# cstA, Peptide transporter CstA in Escherichia coli

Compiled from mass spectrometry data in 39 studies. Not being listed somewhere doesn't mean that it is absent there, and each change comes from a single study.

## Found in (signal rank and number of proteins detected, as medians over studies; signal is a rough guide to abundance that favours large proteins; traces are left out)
biofilm  no. 540 of 2100 (2 studies, 510 to 580)
cultured cells  no. 690 of 1800 (25 studies, middle half 530 to 960)
cultured cells (Escherichia coli with Escherichia phage hildybeyeler)  no. 1500 of 2400 (1 study)

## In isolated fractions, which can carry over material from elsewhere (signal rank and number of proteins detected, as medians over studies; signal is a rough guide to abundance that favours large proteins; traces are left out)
cultured cells, outer membrane  no. 40 of 400 (1 study)
cultured cells, Tris/SDS-soluble fraction  no. 150 of 650 (1 study)
cultured cells, membranes  no. 330 of 1600 (2 studies, 71 to 590)
cultured cells, inclusion bodies  no. 290 of 1100 (1 study)
cultured cells, membrane vesicles, gradient fraction 3  no. 340 of 1600 (1 study)
cultured cells, membrane vesicles, gradient fraction 4  no. 380 of 2000 (1 study)
cultured cells, membrane vesicles, gradient fraction 5  no. 440 of 2000 (1 study)
cultured cells, membrane vesicles, gradient fraction 6  no. 500 of 2000 (1 study)
cultured cells, membrane vesicles, gradient fraction 7  no. 580 of 2000 (1 study)

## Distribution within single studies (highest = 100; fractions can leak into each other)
fractions of cultured cells: membrane vesicles, gradient fraction 4 100, membrane vesicles, gradient fraction 3 94, membrane vesicles, gradient fraction 5 79, membrane vesicles, gradient fraction 2 70, down to membrane vesicles 34
fractions of cultured cells: Tris/SDS-soluble fraction 100, Tris/Triton X-100-soluble fraction 67

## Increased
ssrA deletion vs wild type, both with pMW118 vector [Escherichia coli BW25113 cultures carrying the pMW118 vector]: 1.9-fold (n=3)
periplasmic hGH production (DsbA signal peptide) vs empty vector [Escherichia coli W3110 Δrha cells carrying a rhamnose-inducible expression vector, grown in LB]: 1.9-fold (n=3)
periplasmic hGH production (OmpA signal peptide) vs empty vector [Escherichia coli W3110 Δrha cells carrying a rhamnose-inducible expression vector, grown in LB]: 2-fold (n=3)
periplasmic hGH production (PhoA signal peptide) vs empty vector [Escherichia coli W3110 Δrha cells carrying a rhamnose-inducible expression vector, grown in LB]: 2.2-fold (n=3)
human serum vs RPMI medium, 2 h [Escherichia coli clinical strain MS14384 cells]: 1.7-fold (n=6)
aerobic vs anaerobic growth, wild type [uropathogenic Escherichia coli CFT073 cells grown in MOPS glucose minimal medium]: 1.7-fold (n=3)
carbon starvation (4 h in M9 salts without carbon) vs exponential growth in LB [Escherichia coli K-12 cultures grown in LB]: 5.8-fold (n=2)
miaA deletion vs wild type [extraintestinal pathogenic Escherichia coli strain UTI89 grown in LB to mid-log phase]: 1.8-fold (n=3)
hfq deletion vs wild type [Escherichia coli K-12 MG1655 cells grown in Gutnick minimal medium and nitrogen-starved for 24 h]: 2.4-fold (n=3)

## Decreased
90 min outgrowth vs stationary phase (0 min) [Escherichia coli K-12 cells growing in LB]: 2.6-fold (n=2)
reduced CM-AMP1 (sub-lethal) vs untreated [Escherichia coli K-12 cultures]: 1.6-fold (n=5)
nitroxoline-resistant mutant M1 vs wild type [Escherichia coli ATCC 25922 grown to early stationary phase in Mueller-Hinton broth]: 70-fold (n=4)
nitroxoline-resistant mutant M7 vs wild type [Escherichia coli ATCC 25922 grown to early stationary phase in Mueller-Hinton broth]: 8.4-fold (n=4)
nitroxoline-resistant mutant M10 vs wild type [Escherichia coli ATCC 25922 grown to early stationary phase in Mueller-Hinton broth]: quantified only in wild type (n=4)
lon E240K suppressor vs rnpA49 parent, both at 30 C [Escherichia coli K-12 MG1655 cultures]: 2.2-fold (n=2)
lon E240K suppressor vs rnpA49 parent, both at 40 C [Escherichia coli K-12 MG1655 cultures]: 3.6-fold (n=2)
5x rnpA49 amplification vs rnpA49 parent, both at 40 C [Escherichia coli K-12 MG1655 cultures]: 2.1-fold (n=2)
corramycin (0.125x MIC) vs DMSO [Escherichia coli ATCC 25922 cells grown in LB to early stationary phase]: 7.5-fold (n=4)
glucose plus casamino acids vs glucose only, wild type [Escherichia coli BW25113 cells grown in M9 minimal medium]: quantified only in WT glucose (n=3)
tolC ybjP double deletion vs wild type, exponential phase [Escherichia coli BW25113 cells grown in Mueller Hinton broth, exponential phase]: 3.4-fold (n=3)
tolC ybjP double deletion vs wild type, stationary phase [Escherichia coli BW25113 cells grown in Mueller Hinton broth, stationary phase]: 2.6-fold (n=3)
Resc4 expression vs natural metC expression [soluble fraction of E. coli delta metC cells grown in minimal medium to stationary phase]: 2-fold (n=3)
tsp deletion vs wild type [Escherichia coli K-12 MG1655 cells in late stationary phase LB culture]: 3.2-fold (n=3)

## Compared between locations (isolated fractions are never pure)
Tris/Triton X-100-soluble fraction vs Tris-soluble fraction [Escherichia coli K-12 MG1655 cells grown in LB to early stationary phase]: quantified only in Triton-soluble (n=3)
Tris/SDS-soluble fraction vs Tris-soluble fraction [Escherichia coli K-12 MG1655 cells grown in LB to early stationary phase]: quantified only in SDS-soluble (n=3)